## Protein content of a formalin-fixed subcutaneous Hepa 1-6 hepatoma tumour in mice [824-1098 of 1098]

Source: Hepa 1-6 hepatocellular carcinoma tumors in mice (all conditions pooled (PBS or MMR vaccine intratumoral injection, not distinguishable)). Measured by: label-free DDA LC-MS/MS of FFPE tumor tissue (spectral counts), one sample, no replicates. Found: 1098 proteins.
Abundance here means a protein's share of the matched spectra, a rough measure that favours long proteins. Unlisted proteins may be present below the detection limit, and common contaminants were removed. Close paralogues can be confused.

* Idh3a, Isocitrate dehydrogenase [NAD] subunit alpha, mitochondrial	0.039%
* Nsfl1c, NSFL1 cofactor p47	0.039%
* Sgpl1, Sphingosine-1-phosphate lyase 1	0.039%
* Tpd52l2, Tumor protein D54	0.039%
* Dctn2, Dynactin subunit 2	0.039%
* Tomm34, Mitochondrial import receptor subunit TOM34	0.039%
* Cacybp, Calcyclin-binding protein	0.039%
* Psmd8, 26S proteasome non-ATPase regulatory subunit 8	0.039%
* Nudt21, Cleavage and polyadenylation specificity factor subunit 5	0.039%
* Bzw1, eIF5-mimic protein 2	0.039%
* Grk2, Beta-adrenergic receptor kinase 1	0.039%
* Sec24a, Protein transport protein Sec24A	0.039%
* Eif2s2, Eukaryotic translation initiation factor 2 subunit 2	0.039%
* Sh3kbp1, SH3 domain-containing kinase-binding protein 1	0.039%
* Pdxdc1, Pyridoxal-dependent decarboxylase domain-containing protein 1	0.039%
* Grb2, Growth factor receptor-bound protein 2	0.039%
* Mars1, Methionine--tRNA ligase, cytoplasmic	0.039%
* Thrap3, Thyroid hormone receptor-associated protein 3	0.039%
* Prkaa1, 5'-AMP-activated protein kinase catalytic subunit alpha-1	0.039%
* Cttn, Src substrate cortactin	0.039%
* Colgalt1, Procollagen galactosyltransferase 1	0.039%
* Caprin1, Caprin-1	0.039%
* Gbp3, Guanylate-binding protein 3	0.039%
* Prdx2, Peroxiredoxin-2	0.039%
* Pzp, Pregnancy zone protein	0.039%
* Snrpa, U1 small nuclear ribonucleoprotein A	0.039%
* Srm, Spermidine synthase	0.039%
* Gart, Trifunctional purine biosynthetic protein adenosine-3	0.039%
* Mapk3, Mitogen-activated protein kinase 3	0.039%
* U2surp, U2 snRNP-associated SURP motif-containing protein	0.039%
* Ubap2l, Ubiquitin-associated protein 2-like	0.039%
* Plekho2, Pleckstrin homology domain-containing family O member 2	0.039%
* Pgp, Glycerol-3-phosphate phosphatase	0.039%
* Srp68, Signal recognition particle subunit SRP68	0.039%
* Akr1b10, aldose reductase	0.039%
* Acaa2, 3-ketoacyl-CoA thiolase, mitochondrial	0.039%
* Cnot1, CCR4-NOT transcription complex subunit 1	0.039%
* Ola1, Obg-like ATPase 1	0.029%
* Tsfm, Elongation factor Ts, mitochondrial	0.029%
* Ube2v1, Ubiquitin-conjugating enzyme E2 variant 1	0.029%
* Arl2, ADP-ribosylation factor-like protein 2	0.029%
* Snu13, NHP2-like protein 1	0.029%
* Prps1, Ribose-phosphate pyrophosphokinase 1	0.029%
* Pes1, Pescadillo homolog	0.029%
* Pelp1, Proline-, glutamic acid- and leucine-rich protein 1	0.029%
* Cyb5r3, NADH-cytochrome b5 reductase 3	0.029%
* Upf1, Regulator of nonsense transcripts 1	0.029%
* Psmb2, Proteasome subunit beta type-2	0.029%
* Ranbp2, E3 SUMO-protein ligase RanBP2	0.029%
* Tm9sf3, Transmembrane 9 superfamily member 3	0.029%
* Stk4, Serine/threonine-protein kinase 4	0.029%
* Prmt1, Protein arginine N-methyltransferase 1	0.029%
* Htra2, Serine protease HTRA2, mitochondrial	0.029%
* Psmg1, Proteasome assembly chaperone 1	0.029%
* Prelp, Prolargin	0.029%
* Sqor, Sulfide:quinone oxidoreductase, mitochondrial	0.029%
* Ilf2, Interleukin enhancer-binding factor 2	0.029%
* Eif4h, Eukaryotic translation initiation factor 4H	0.029%
* Blvra, Biliverdin reductase A	0.029%
* Smarcd2, SWI/SNF-related matrix-associated actin-dependent regulator of chromatin subfamily D member 2	0.029%
* Tbc1d15, TBC1 domain family member 15	0.029%
* Pycr2, Pyrroline-5-carboxylate reductase 2	0.029%
* Dctn4, Dynactin subunit 4	0.029%
* Uba2, SUMO-activating enzyme subunit 2	0.029%
* Fhip2a, FHF complex subunit HOOK interacting protein 2A	0.029%
* Scyl2, SCY1-like protein 2	0.029%
* H6pd, GDH/6PGL endoplasmic bifunctional protein	0.029%
* Ago2, Protein argonaute-2	0.029%
* Niban2, Protein Niban 2	0.029%
* Arl6ip5, PRA1 family protein 3	0.029%
* Ncln, BOS complex subunit NCLN	0.029%
* Sirt2, NAD-dependent protein deacetylase sirtuin-2	0.029%
* Snx9, Sorting nexin-9	0.029%
* Asl, Argininosuccinate lyase	0.029%
* Grhpr, Glyoxylate reductase/hydroxypyruvate reductase	0.029%
* Mtarc2, Mitochondrial amidoxime reducing component 2	0.029%
* Blvrb, Flavin reductase (NADPH)	0.029%
* Sugt1, Protein SGT1 homolog	0.029%
* Me2, NAD-dependent malic enzyme, mitochondrial	0.029%
* Clint1, Clathrin interactor 1	0.029%
* Mat2b, Methionine adenosyltransferase 2 subunit beta	0.029%
* Gps1, COP9 signalosome complex subunit 1	0.029%
* Park7, Parkinson disease protein 7 homolog	0.029%
* Cyp4f3, Cytochrome P450 4F3	0.029%
* Cox6c, Cytochrome c oxidase subunit 6C	0.029%
* Decr1, 2,4-dienoyl-CoA reductase [(3E)-enoyl-CoA-producing], mitochondrial	0.029%
* Txndc12, Thioredoxin domain-containing protein 12	0.029%
* Ykt6, Synaptobrevin homolog YKT6	0.029%
* Cyb5b, Cytochrome b5 type B	0.029%
* Slc25a11, Mitochondrial 2-oxoglutarate/malate carrier protein	0.029%
* Smc1a, Structural maintenance of chromosomes protein 1A	0.029%
* Smc3, Structural maintenance of chromosomes protein 3	0.029%
* Twf2, Twinfilin-2	0.029%
* Sting1, Stimulator of interferon genes protein	0.029%
* Bag6, Large proline-rich protein BAG6	0.029%
* Letm1, Mitochondrial proton/calcium exchanger protein	0.029%
* Cyb5a, Cytochrome b5	0.029%
* Erp29, Endoplasmic reticulum resident protein 29	0.029%
* Dad1, Dolichyl-diphosphooligosaccharide--protein glycosyltransferase subunit DAD1	0.029%
* Snrpe, Small nuclear ribonucleoprotein E	0.029%
* Arf6, ADP-ribosylation factor 6	0.029%
* Dynll1, Dynein light chain 1, cytoplasmic	0.029%
* C1qa, Complement C1q subcomponent subunit A	0.029%
* Rbp4, Retinol-binding protein 4	0.029%
* Elane, Neutrophil elastase	0.029%
* Cyba, Cytochrome b-245 light chain	0.029%
* Ndrg1, Protein NDRG1	0.029%
* Mrc2, C-type mannose receptor 2	0.029%
* Mlec, Malectin	0.029%
* Ints3, Integrator complex subunit 3	0.029%
* Samm50, Sorting and assembly machinery component 50 homolog	0.029%
* Clasp2, CLIP-associating protein 2	0.029%
* Myef2, Myelin expression factor 2	0.029%
* Tmx1, Thioredoxin-related transmembrane protein 1	0.029%
* Lpcat3, Lysophospholipid acyltransferase 5	0.029%
* Fdps, Farnesyl pyrophosphate synthase	0.029%
* Hspa14, Heat shock 70 kDa protein 14	0.029%
* Pgm1, Phosphoglucomutase-1	0.029%
* Dusp3, Dual specificity protein phosphatase 3	0.029%
* Acsl4, Long-chain-fatty-acid--CoA ligase 4	0.029%
* Farsa, Phenylalanine--tRNA ligase alpha subunit	0.029%
* Atp5mf, ATP synthase F(0) complex subunit f, mitochondrial	0.029%
* Rida, 2-iminobutanoate/2-iminopropanoate deaminase	0.029%
* Rplp1, Large ribosomal subunit protein P1	0.029%
* Gsto1, Glutathione S-transferase omega-1	0.029%
* Suclg2, Succinate--CoA ligase [GDP-forming] subunit beta, mitochondrial	0.029%
* Sart1, U4/U6.U5 tri-snRNP-associated protein 1	0.029%
* Aldh3a2, Aldehyde dehydrogenase family 3 member A2	0.029%
* Srsf7, Serine/arginine-rich splicing factor 7	0.029%
* Septin8, Septin-8	0.029%
* Gyg1, Glycogenin-1	0.029%
* Ahnak2, AHNAK nucleoprotein 2	0.029%
* Safb, Scaffold attachment factor B1	0.029%
* Tmed7, Transmembrane emp24 domain-containing protein 7	0.029%
* Cald1, Caldesmon 1	0.029%
* Aip, AH receptor-interacting protein	0.029%
* Kpna4, Importin subunit alpha-3	0.029%
* Celf1, CUGBP Elav-like family member 1	0.029%
* Nudc, Nuclear migration protein nudC	0.029%
* Hsd17b12, Very-long-chain 3-oxoacyl-CoA reductase	0.029%
* Lgmn, Legumain	0.029%
* Tpp1, Tripeptidyl-peptidase 1	0.029%
* B2m, Beta-2-microglobulin	0.029%
* Apoa4, Apolipoprotein A-IV	0.029%
* Fcgr2, Low affinity immunoglobulin gamma Fc region receptor II	0.029%
* H2-Aa, H-2 class II histocompatibility antigen, A-B alpha chain	0.029%
* Ctsa, Lysosomal protective protein	0.029%
* Gna11, Guanine nucleotide-binding protein subunit alpha-11	0.029%
* Fkbp1a, Peptidyl-prolyl cis-trans isomerase FKBP1A	0.029%
* Parp9, Protein mono-ADP-ribosyltransferase PARP9	0.029%
* Psmc4, 26S proteasome regulatory subunit 6B	0.029%
* Camk1d, Calcium/calmodulin-dependent protein kinase type 1D	0.029%
* Atxn10, Ataxin-10	0.029%
* Lcn2, Neutrophil gelatinase-associated lipocalin	0.029%
* Gusb, Beta-glucuronidase	0.029%
* Cpa3, Mast cell carboxypeptidase A	0.029%
* Glul, Glutamine synthetase	0.029%
* H2-Eb1, H-2 class II histocompatibility antigen, I-A beta chain	0.029%
* Rps6ka3, Ribosomal protein S6 kinase alpha-3	0.029%
* Plg, Plasminogen	0.029%
* Fech, Ferrochelatase, mitochondrial	0.029%
* Gfus, GDP-L-fucose synthase	0.029%
* M6pr, Cation-dependent mannose-6-phosphate receptor	0.029%
* Man2a1, Alpha-mannosidase 2	0.029%
* Adh5, Alcohol dehydrogenase class-3	0.029%
* Camk2b, Calcium/calmodulin-dependent protein kinase type II subunit beta	0.029%
* Casp1, Caspase-1	0.029%
* Gmppb, Mannose-1-phosphate guanylyltransferase catalytic subunit beta	0.029%
* Ppic, Peptidyl-prolyl cis-trans isomerase C	0.029%
* Scp2, Sterol carrier protein 2	0.029%
* Thbs1, Thrombospondin-1	0.029%
* Fbln2, Fibulin-2	0.029%
* Csk, Tyrosine-protein kinase CSK	0.029%
* Eps15, Epidermal growth factor receptor substrate 15	0.029%
* H1-5, Histone H1.5	0.029%
* Fkbp2, Peptidyl-prolyl cis-trans isomerase FKBP2	0.029%
* Adss2, Adenylosuccinate synthetase isozyme 2	0.029%
* Gsr, Glutathione reductase, mitochondrial	0.029%
* Mapk14, Mitogen-activated protein kinase 14	0.029%
* Clec10a, C-type lectin domain family 10 member A	0.029%
* Ctsh, Pro-cathepsin H	0.029%
* Lamp1, Lysosome-associated membrane glycoprotein 1	0.029%
* Parp1, Poly [ADP-ribose] polymerase 1	0.029%
* Slc3a2, Amino acid transporter heavy chain SLC3A2	0.029%
* Rras, Ras-related protein R-Ras	0.029%
* Mpo, Myeloperoxidase	0.029%
* Gbp1, Guanylate-binding protein 1	0.029%
* Pls3, Plastin-3	0.029%
* Rab10, Ras-related protein Rab-10	0.029%
* Rab1b, Ras-related protein Rab-1B	0.029%
* Lmnb2, Lamin-B2	0.029%
* Nap1l4, Nucleosome assembly protein 1-like 4	0.029%
* Septin10, Septin-10	0.029%
* Erp44, Endoplasmic reticulum resident protein 44	0.029%
* Gnai3, Guanine nucleotide-binding protein G(i) subunit alpha-3	0.029%
* Atp2b1, Plasma membrane calcium-transporting ATPase 1	0.029%
* Trip12, E3 ubiquitin-protein ligase TRIP12	0.029%
* Sec22b, Vesicle-trafficking protein SEC22b	0.029%
* Hsd17b10, 3-hydroxyacyl-CoA dehydrogenase type-2	0.029%
* Prkcsh, Glucosidase 2 subunit beta	0.029%
* Flot1, Flotillin-1	0.029%
* Fkbp8, Peptidyl-prolyl cis-trans isomerase FKBP8	0.029%
* Psmd14, 26S proteasome non-ATPase regulatory subunit 14	0.029%
* Calu, Calumenin	0.029%
* Stk10, Serine/threonine-protein kinase 10	0.029%
* Ncf2, Neutrophil cytosol factor 2	0.029%
* Papss2, Bifunctional 3'-phosphoadenosine 5'-phosphosulfate synthase 2	0.029%
* Dync1i2, Cytoplasmic dynein 1 intermediate chain 2	0.029%
* Casp8, Caspase-8	0.029%
* Cd74, H-2 class II histocompatibility antigen gamma chain	0.029%
* Me1, NADP-dependent malic enzyme	0.029%
* Rrm1, Ribonucleoside-diphosphate reductase large subunit	0.029%
* Kpna2, Importin subunit alpha-1	0.029%
* Cpt2, Carnitine O-palmitoyltransferase 2, mitochondrial	0.029%
* Adsl, Adenylosuccinate lyase	0.029%
* Trim25, E3 ubiquitin/ISG15 ligase TRIM25	0.029%
* Itga3, Integrin alpha-3	0.029%
* Raly, RNA-binding protein Raly	0.029%
* Surf4, Surfeit locus protein 4	0.029%
* Stxbp2, Syntaxin-binding protein 2	0.029%
* Sec24d, SEC24 homolog D, COPII coat complex component	0.029%
* Ppp2r2a, Serine/threonine-protein phosphatase 2A 55 kDa regulatory subunit B alpha isoform	0.029%
* Snx6, Sorting nexin-6	0.029%
* Lrpprc, Leucine-rich PPR motif-containing protein, mitochondrial	0.029%
* Nup98, Nuclear pore complex protein Nup98-Nup96	0.029%
* Nup205, MKIAA0225 protein	0.029%
* Eif2s1, Eukaryotic translation initiation factor 2 subunit 1	0.029%
* Mtch2, Mitochondrial carrier homolog 2	0.029%
* Eml2, Echinoderm microtubule-associated protein-like 2	0.029%
* Dek, Protein DEK	0.029%
* Elp1, Elongator complex protein 1	0.029%
* Mtdh, Protein LYRIC	0.029%
* Vrk1, Serine/threonine-protein kinase VRK1	0.029%
* Sec24b, SEC24 homolog B, COPII coat complex component	0.029%
* Ankfy1, Rabankyrin-5	0.029%
* Tnpo1, Transportin-1	0.029%
* Eif4b, Eukaryotic translation initiation factor 4B	0.029%
* Elmo2, Engulfment and cell motility protein 2	0.029%
* Iars2, Isoleucine--tRNA ligase, mitochondrial	0.029%
* Sun2, SUN domain-containing protein 2	0.029%
* Slc25a24, Mitochondrial adenyl nucleotide antiporter SLC25A24	0.029%
* Dlat, Dihydrolipoyllysine-residue acetyltransferase component of pyruvate dehydrogenase complex, mitochondrial	0.029%
* Acbd3, Golgi resident protein GCP60	0.029%
* Ostf1, Osteoclast-stimulating factor 1	0.029%
* Ecm1, Extracellular matrix protein 1	0.029%
* Adk, Adenosine kinase	0.029%
* Hadh, Hydroxyacyl-coenzyme A dehydrogenase, mitochondrial	0.029%
* Rpl26, Large ribosomal subunit protein uL24	0.029%
* Psme3, Proteasome activator complex subunit 3	0.029%
* Psmc6, 26S proteasome regulatory subunit 10B	0.029%
* Rpl18a, Large ribosomal subunit protein eL20	0.029%
* Rps25, Small ribosomal subunit protein eS25	0.029%
* Tra2b, Transformer-2 protein homolog beta	0.029%
* Rps17, Small ribosomal subunit protein eS17	0.029%
* Ube2l3, Ubiquitin-conjugating enzyme E2 L3	0.029%
* Evl, Ena/VASP-like protein	0.029%
* Casp3, Caspase-3	0.029%
* Tgfbi, Transforming growth factor-beta-induced protein ig-h3	0.029%
* Erh, Enhancer of rudimentary homolog	0.029%
* Srsf3, Serine/arginine-rich splicing factor 3	0.029%
* Sec23a, Protein transport protein Sec23A	0.029%
* Ssrp1, FACT complex subunit SSRP1	0.029%
* Ncf1, Neutrophil cytosol factor 1	0.029%
* Prrc2c, Protein PRRC2C	0.029%
* Edc4, Enhancer of mRNA-decapping protein 4	0.029%
* Smu1, WD40 repeat-containing protein SMU1	0.029%
* Fubp3, K Homology domain-containing protein	0.029%
* Wdr18, WD repeat-containing protein 18	0.029%
* Lrrc47, Leucine-rich repeat-containing protein 47	0.029%
* Acaca, Acetyl-CoA carboxylase 1	0.029%
* Pml, Protein PML	0.029%
* Cybb, NADPH oxidase 2	0.029%
* Hcfc1, Host cell factor 1	0.029%
* Psap, Prosaposin	0.029%
* Atp6v1c1, V-type proton ATPase subunit C 1	0.029%